# CL 16:0_16:0_16:0_18:1

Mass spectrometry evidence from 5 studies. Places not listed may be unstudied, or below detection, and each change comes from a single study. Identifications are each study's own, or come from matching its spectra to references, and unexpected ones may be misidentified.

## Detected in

- 1771 cells (Canis lupus familiaris)	1 study
- CMT27 cells (Canis lupus familiaris)	1 study
- A549 cells (Homo sapiens)	1 study
- LS174T cells (Homo sapiens)	1 study
- testis (Mus musculus)	1 study
- kidney (Mus musculus)	1 study

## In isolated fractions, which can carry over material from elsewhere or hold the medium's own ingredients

- HEK293T cells, mitochondria (Homo sapiens)	1 study